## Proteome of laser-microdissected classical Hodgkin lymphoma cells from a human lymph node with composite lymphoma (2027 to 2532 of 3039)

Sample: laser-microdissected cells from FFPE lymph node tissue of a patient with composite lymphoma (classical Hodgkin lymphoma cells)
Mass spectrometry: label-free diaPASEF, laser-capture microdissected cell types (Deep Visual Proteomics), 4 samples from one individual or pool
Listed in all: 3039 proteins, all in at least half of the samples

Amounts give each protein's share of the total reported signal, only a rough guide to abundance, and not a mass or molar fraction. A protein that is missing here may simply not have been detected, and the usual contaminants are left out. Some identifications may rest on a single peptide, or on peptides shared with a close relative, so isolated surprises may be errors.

rank,gene,abundance (ppm),seen_in
2027,NGLY1,30,4/4
2028,AP2B1/AP1B1,30,4/4
2029,TAOK3,30,4/4
2030,PNKP,30,4/4
2031,NSMCE4A,30,4/4
2032,ITPA,30,4/4
2033,IRAK4,30,4/4
2034,ALOX5,30,4/4
2035,MRPS27,30,4/4
2036,SLIRP,30,4/4
2037,PPP4C,30,4/4
2038,EIF4EBP2,30,4/4
2039,TNFAIP2,30,4/4
2040,TTC1,30,4/4
2041,FABP3,30,4/4
2042,ISY1,30,4/4
2043,PITPNB,30,4/4
2044,ZNF512,30,4/4
2045,PPP4R2,30,4/4
2046,MARS2,30,4/4
2047,CREBBP,30,4/4
2048,SYNE1,29,4/4
2049,PDXDC1,29,4/4
2050,GPX4,29,4/4
2051,CKAP5,29,4/4
2052,SHPK,29,4/4
2053,GIMAP7,29,4/4
2054,ALDH2,29,4/4
2055,MSH3,29,4/4
2056,PLS3,29,4/4
2057,RELB,29,4/4
2058,PYCR3,29,4/4
2059,NAPG,29,4/4
2060,PGRMC2,29,4/4
2061,UFD1,29,4/4
2062,C11orf98,29,4/4
2063,ZC3H13,29,4/4
2064,SLC25A24,29,4/4
2065,TRMT6,29,4/4
2066,NDUFA5,29,4/4
2067,NOL10,29,4/4
2068,NOC2L,29,4/4
2069,DIS3,29,4/4
2070,ETHE1,29,4/4
2071,CNOT4,29,4/4
2072,PRPF38A,29,4/4
2073,GPATCH8,29,4/4
2074,EIF4EBP1,29,4/4
2075,TRIM16,29,4/4
2076,ESYT2,29,4/4
2077,RPS6KA5/RPS6KA4,29,4/4
2078,JUP,29,4/4
2079,TBL3,28,4/4
2080,NARS1,28,4/4
2081,TXLNA,28,4/4
2082,HSPA14,28,4/4
2083,NPEPL1,28,4/4
2084,PACS1,28,4/4
2085,MRPL40,28,4/4
2086,HLA-DOB,28,4/4
2087,RP2,28,4/4
2088,METTL3,28,4/4
2089,MPI,28,4/4
2090,BGN,28,3/4
2091,ARHGEF6,28,4/4
2092,METTL26,28,4/4
2093,PLGRKT,28,4/4
2094,CLIC4,28,4/4
2095,RALGAPA2,28,4/4
2096,MAD1L1,28,4/4
2097,PDP1,28,4/4
2098,RNF2,28,4/4
2099,AIDA,28,4/4
2100,AFG2A,28,4/4
2101,ARL8A,28,3/4
2102,GRAP2,28,4/4
2103,ZNF638,28,4/4
2104,PPM1F,28,3/4
2105,NDUFB5,28,3/4
2106,GALK2,28,4/4
2107,AK3,28,4/4
2108,LAMTOR1,28,4/4
2109,PRIM2,28,3/4
2110,MDC1,28,4/4
2111,NIF3L1,27,4/4
2112,EDC3,27,4/4
2113,CLTB,27,4/4
2114,PIK3CD,27,3/4
2115,OAS2,27,4/4
2116,TOMM6,27,4/4
2117,UBXN4,27,4/4
2118,SPAG7,27,4/4
2119,CHMP7,27,4/4
2120,CEBPZ,27,4/4
2121,ATP2B1,27,4/4
2122,EEA1,27,4/4
2123,DHX38,27,4/4
2124,YY2/YY1,27,4/4
2125,GTF3C2,27,3/4
2126,CAMK4,27,3/4
2127,TRRAP,27,3/4
2128,PIK3R1,27,4/4
2129,THOC1,27,4/4
2130,HGH1,27,4/4
2131,ELOA,27,4/4
2132,PPP1R12C,27,4/4
2133,CSTF3,27,4/4
2134,NELFB,27,4/4
2135,CDC45,27,4/4
2136,DCTPP1,27,4/4
2137,UGDH,26,4/4
2138,ALDH4A1,26,4/4
2139,AMPD3,26,4/4
2140,TRIM22,26,4/4
2141,AIMP2,26,4/4
2142,AGPAT5,26,4/4
2143,CARHSP1,26,4/4
2144,RARS1,26,4/4
2145,PSMD10,26,4/4
2146,WDR91,26,4/4
2147,ATP2A1/ATP2A2/ATP2A3,26,4/4
2148,CREB1,26,4/4
2149,ARID3A,26,3/4
2150,PEA15,26,4/4
2151,MMS19,26,4/4
2152,ZC3H14,26,4/4
2153,SRP19,26,4/4
2154,NUB1,26,4/4
2155,PYHIN1,26,4/4
2156,SP4,26,3/4
2157,RAB35,26,4/4
2158,CTSS,26,4/4
2159,HMGN4,26,4/4
2160,ZC3H15,26,4/4
2161,ETV6,26,4/4
2162,SGSH,26,4/4
2163,PRKAR1B,26,4/4
2164,ITPR1,26,4/4
2165,UBQLN1,26,4/4
2166,TUT1,26,3/4
2167,RELA,26,4/4
2168,UROD,26,4/4
2169,NAB2,26,3/4
2170,RPRD2,26,4/4
2171,NUP155,25,4/4
2172,CARMIL2,25,4/4
2173,DDX31,25,3/4
2174,NPLOC4,25,4/4
2175,CWF19L1,25,4/4
2176,ARAP1,25,4/4
2177,GTF2B,25,4/4
2178,SAMM50,25,4/4
2179,VAV1,25,3/4
2180,SRP54,25,4/4
2181,PTPN2,25,4/4
2182,GRSF1,25,4/4
2183,RANBP10,25,4/4
2184,VBP1,25,4/4
2185,FARS2,25,4/4
2186,TIPRL,25,4/4
2187,HLA-DQA1,25,4/4
2188,CDV3,25,4/4
2189,THOC7,25,4/4
2190,TSPO,25,3/4
2191,ZMAT2,25,4/4
2192,ELP4,25,4/4
2193,RAP1GDS1,25,4/4
2194,DHX16,25,4/4
2195,CD3E,25,4/4
2196,MEMO1,25,4/4
2197,TRIP12,25,4/4
2198,NIT1,25,4/4
2199,SCYL1,25,3/4
2200,BRAT1,25,4/4
2201,LARP7,25,4/4
2202,ABRAXAS2,25,4/4
2203,PPHLN1,25,4/4
2204,POGZ,25,4/4
2205,SERPINB8,25,4/4
2206,HMGN3,25,4/4
2207,PAPOLA/PAPOLG,25,4/4
2208,LSM1,25,4/4
2209,RTCA,25,4/4
2210,RAD21,25,4/4
2211,POLR1A,25,4/4
2212,EHMT2,25,4/4
2213,PDE12,25,3/4
2214,KPNA3,25,4/4
2215,TSNAX,25,4/4
2216,ASAH1,25,4/4
2217,PCYOX1,25,4/4
2218,RTF1,24,4/4
2219,NFATC2,24,4/4
2220,MRPL43,24,4/4
2221,SUGT1,24,4/4
2222,SNAP29,24,4/4
2223,BCL11B,24,4/4
2224,AASDHPPT,24,4/4
2225,POTEKP,24,3/4
2226,MMAB,24,4/4
2227,LAMTOR3,24,4/4
2228,STRBP,24,4/4
2229,RPF2,24,4/4
2230,KPNA4,24,4/4
2231,NDUFA6,24,4/4
2232,METTL13,24,4/4
2233,NACC1,24,4/4
2234,WDR44,24,4/4
2235,MYH10,24,4/4
2236,RCN1,24,4/4
2237,FAF2,24,4/4
2238,STAT2,24,4/4
2239,KRT18,24,4/4
2240,COPS4,24,4/4
2241,ACY1,24,4/4
2242,MALT1,24,4/4
2243,EIF2B5,24,4/4
2244,DCAF7,24,4/4
2245,KDM1A,24,4/4
2246,SMARCB1,24,3/4
2247,SCAMP3,24,4/4
2248,ACADS,24,4/4
2249,EXOSC5,24,4/4
2250,NDRG1,24,4/4
2251,LPP,23,4/4
2252,ANKRD13A,23,4/4
2253,ZNF24,23,4/4
2254,LANCL1,23,4/4
2255,BIN2,23,4/4
2256,LEMD2,23,4/4
2257,DDX54,23,4/4
2258,SKIC8,23,4/4
2259,NOP9,23,4/4
2260,ARFGAP1,23,4/4
2261,NAA10,23,4/4
2262,UBE2Z,23,4/4
2263,DDX19B,23,4/4
2264,GCLC,23,4/4
2265,POLDIP2,23,4/4
2266,USP15,23,4/4
2267,NDUFB8,23,4/4
2268,APBB1IP,23,4/4
2269,SELENBP1,23,4/4
2270,RBBP6,23,4/4
2271,SNX17,23,4/4
2272,WDFY1,23,4/4
2273,THY1,23,4/4
2274,PRKAA1,23,4/4
2275,USP39,23,4/4
2276,USP10,23,4/4
2277,EXOSC1,23,4/4
2278,AHSG,23,4/4
2279,MAVS,23,4/4
2280,DHRS4,23,4/4
2281,NIBAN1,23,4/4
2282,RNF40,23,4/4
2283,SRCAP,23,4/4
2284,IKBKG,23,4/4
2285,RIGI,23,4/4
2286,CST3,23,3/4
2287,RBM27,23,4/4
2288,HNRNPCL3/HNRNPCL1/HNRNPCL4,23,2/4
2289,CNOT3,23,4/4
2290,LARS1,22,4/4
2291,JPT1,22,4/4
2292,TACC1,22,4/4
2293,SACM1L,22,4/4
2294,PARN,22,4/4
2295,RSRC2,22,4/4
2296,TMED8,22,4/4
2297,PMM2,22,4/4
2298,EHMT1,22,4/4
2299,FXR1,22,4/4
2300,SEC23IP,22,4/4
2301,LIG1,22,4/4
2302,RTF2,22,4/4
2303,AP1M1,22,4/4
2304,TSFM,22,4/4
2305,SCFD1,22,4/4
2306,ZC3H12D,22,4/4
2307,AHCTF1,22,4/4
2308,MAN2B1,22,4/4
2309,NDUFAF2,22,3/4
2310,VPS29,22,4/4
2311,ENOPH1,22,4/4
2312,RAB1B,22,4/4
2313,SAAL1,22,4/4
2314,PSMB6,22,4/4
2315,DNAJA3,22,4/4
2316,RSBN1L,22,4/4
2317,PMPCA,22,4/4
2318,TMED5,22,3/4
2319,ARHGEF7/ARHGEF6,22,4/4
2320,CBLL1,22,3/4
2321,COASY,22,4/4
2322,USP8,22,4/4
2323,VWA1,22,4/4
2324,KDM5A,22,2/4
2325,MEN1,22,4/4
2326,RAB5B,22,4/4
2327,CUL1,22,3/4
2328,ENDOD1,22,3/4
2329,SMC4,22,4/4
2330,RAB3GAP1,22,4/4
2331,RSL24D1,22,4/4
2332,LYRM7,22,4/4
2333,CHTF18,21,4/4
2334,CRNKL1,21,3/4
2335,DNAJC13,21,4/4
2336,NUP153,21,4/4
2337,WDR81,21,4/4
2338,DAD1,21,3/4
2339,PCF11,21,4/4
2340,FN3KRP,21,4/4
2341,TACC3,21,4/4
2342,LAMB2,21,4/4
2343,SLC4A1AP,21,4/4
2344,DTX3L,21,4/4
2345,HTT,21,4/4
2346,CTSC,21,4/4
2347,MOB3A,21,4/4
2348,BCAT1,21,4/4
2349,HTRA2,21,4/4
2350,EIF2D,21,4/4
2351,GPN1,21,4/4
2352,DNAJB1,21,4/4
2353,FBXO22,21,3/4
2354,NUP160,21,4/4
2355,GEMIN5,21,4/4
2356,CRYBG1,21,4/4
2357,ITIH4,21,4/4
2358,CCDC47,21,3/4
2359,TNPO3,21,4/4
2360,CHMP5,21,4/4
2361,NUFIP2,21,4/4
2362,MIDEAS,21,3/4
2363,CTCF,21,4/4
2364,PPP5C,21,4/4
2365,ARRB1,21,4/4
2366,SGTA,21,4/4
2367,RRP9,21,4/4
2368,CUL4B,21,4/4
2369,VPS16,21,4/4
2370,SIT1,21,4/4
2371,PARP9,21,4/4
2372,HIBADH,21,4/4
2373,NFATC2IP,21,4/4
2374,NCBP3,21,4/4
2375,ACOT13,20,4/4
2376,INTS13,20,4/4
2377,APPL1,20,4/4
2378,GTPBP4,20,3/4
2379,TRIM33,20,4/4
2380,CTTN,20,4/4
2381,RPUSD2,20,4/4
2382,EPPK1/PLEC,20,4/4
2383,FOXP1,20,4/4
2384,SDAD1,20,4/4
2385,NCF4,20,4/4
2386,MRPL4,20,4/4
2387,CHMP4A,20,4/4
2388,NDUFC2-KCTD14/NDUFC2,20,4/4
2389,MESD,20,3/4
2390,L2HGDH,20,3/4
2391,RUNX1,20,4/4
2392,TLK2/TLK1,20,3/4
2393,SEPHS2,20,4/4
2394,XPO5,20,4/4
2395,GMPPA,20,4/4
2396,STAG2,20,4/4
2397,RB1,20,4/4
2398,UTP6,20,4/4
2399,SARS2,20,4/4
2400,VWA5A,20,4/4
2401,ITGAM,20,4/4
2402,FCHO1,20,4/4
2403,SYNE3,20,4/4
2404,PRR12,20,4/4
2405,CLN6,20,4/4
2406,PITHD1,20,4/4
2407,RPS27L,20,4/4
2408,MOV10,20,4/4
2409,HEATR1,20,4/4
2410,WRNIP1,20,4/4
2411,RPL37A,19,4/4
2412,ZNF787,19,3/4
2413,TRIP10,19,3/4
2414,SUCLA2,19,4/4
2415,RAB27A,19,4/4
2416,KLF13,19,4/4
2417,BNIP1,19,3/4
2418,TOMM40,19,4/4
2419,CNOT1,19,4/4
2420,WDR82,19,3/4
2421,CHMP1A,19,4/4
2422,NFATC1/NFATC2,19,4/4
2423,PEX11B,19,2/4
2424,UBR5,19,4/4
2425,SMNDC1,19,3/4
2426,TMED2,19,4/4
2427,MMUT,19,4/4
2428,ABCF2,19,4/4
2429,TRIM26,19,4/4
2430,SFSWAP,19,3/4
2431,HEBP2,19,4/4
2432,NAA25,19,4/4
2433,PPM1B/PPM1A,19,4/4
2434,CHORDC1,19,4/4
2435,PDPK1/PDPK2P,19,4/4
2436,GLYR1,19,4/4
2437,PLCG1,19,4/4
2438,MYADM,19,4/4
2439,LGALS3BP,19,3/4
2440,STX4,19,4/4
2441,TRADD,19,4/4
2442,LNPEP,19,4/4
2443,NUP188,19,4/4
2444,SDF2L1,19,3/4
2445,IRF2BP1,19,4/4
2446,PUDP,19,2/4
2447,PPIL3,19,4/4
2448,USP11,18,3/4
2449,CARD11,18,3/4
2450,CCDC88A,18,4/4
2451,SCAF1,18,4/4
2452,RBM6,18,3/4
2453,ARL1,18,3/4
2454,RFC2,18,4/4
2455,DERA,18,4/4
2456,STAT5B,18,4/4
2457,XRN1,18,3/4
2458,TLE5,18,3/4
2459,WDR70,18,4/4
2460,NFYC,18,4/4
2461,PPP1R7,18,4/4
2462,UTP3,18,4/4
2463,RALGPS2,18,4/4
2464,IFI30,18,3/4
2465,PRKCD,18,4/4
2466,HELLS,18,4/4
2467,PTMS,18,4/4
2468,NSDHL,18,3/4
2469,MCMBP,18,4/4
2470,HDHD3,18,3/4
2471,DES,18,4/4
2472,UAP1/UAP1L1,18,4/4
2473,RBM19,18,4/4
2474,ABHD10,18,4/4
2475,HSF1,18,4/4
2476,CUTC,18,4/4
2477,EPS15L1,18,4/4
2478,THEMIS2,18,4/4
2479,PALLD,18,3/4
2480,CTSH,18,4/4
2481,ARHGAP9,18,3/4
2482,GPD2,18,4/4
2483,SENP3,18,4/4
2484,PSMB3,18,4/4
2485,CNOT2,17,4/4
2486,VPS26A,17,3/4
2487,UBQLN2,17,4/4
2488,NCK1,17,4/4
2489,HOOK3,17,4/4
2490,FCER2,17,4/4
2491,WNK1,17,4/4
2492,ACSL1,17,4/4
2493,LEF1,17,4/4
2494,GSTZ1,17,3/4
2495,TBCC,17,4/4
2496,APOE,17,4/4
2497,GLIPR2,17,4/4
2498,H6PD,17,4/4
2499,ATG7,17,4/4
2500,COPS5,17,4/4
2501,CIAPIN1,17,4/4
2502,ABCF3,17,4/4
2503,SMC6,17,2/4
2504,CWC27,17,4/4
2505,FYTTD1,17,4/4
2506,BZW2,17,4/4
2507,UPF2,17,4/4
2508,FXR2,17,4/4
2509,NDUFS8,17,4/4
2510,BTAF1,17,4/4
2511,HBS1L,17,4/4
2512,DIP2B,17,4/4
2513,NDUFS6,17,3/4
2514,MRPL28,17,3/4
2515,TPD52,17,4/4
2516,AGFG1,17,4/4
2517,LSS,17,4/4
2518,CD8A,17,3/4
2519,RPS6KA4,17,3/4
2520,DTD1,16,4/4
2521,NOP14,16,4/4
2522,ACAP2,16,4/4
2523,ADO,16,4/4
2524,AAMP,16,4/4
2525,SKIC2,16,3/4
2526,OMA1,16,2/4
2527,NUP107,16,4/4
2528,GIGYF2,16,2/4
2529,SYTL1,16,3/4
2530,AP1S2,16,4/4
2531,CCDC137,16,4/4
2532,LXN,16,3/4